== 2-O-alpha-D-Glucosylglycerol ==

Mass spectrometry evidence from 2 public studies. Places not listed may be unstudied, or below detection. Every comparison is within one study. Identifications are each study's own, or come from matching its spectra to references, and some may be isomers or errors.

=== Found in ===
* cultured cells (Prochlorococcus marinus)  1 study
* cultured cells (Prochlorococcus marinus with Prochlorococcus phage P-SSP7)  1 study
* surface seawater (microbial community)  1 study
* deep chlorophyll maximum (microbial community)  1 study
* seawater (microbial community)  1 study

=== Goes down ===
* anticyclonic vs cyclonic eddy center, 10 m below deep chlorophyll maximum [suspended particulate matter from the North Pacific Subtropical Gyre collected on 0.2 um filters]: 3.6-fold (n=3)
* anticyclonic vs cyclonic eddy center, 20 m below deep chlorophyll maximum [suspended particulate matter from the North Pacific Subtropical Gyre collected on 0.2 um filters]: 10-fold (n=3)

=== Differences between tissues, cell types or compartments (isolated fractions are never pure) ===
* deep chlorophyll maximum vs surface [suspended particulate matter from the North Pacific Subtropical Gyre collected on 0.2 um filters]: 4.5-fold higher (n=33)
* 175 m vs deep chlorophyll maximum [suspended particulate matter from the North Pacific Subtropical Gyre collected on 0.2 um filters]: 46-fold lower (n=33)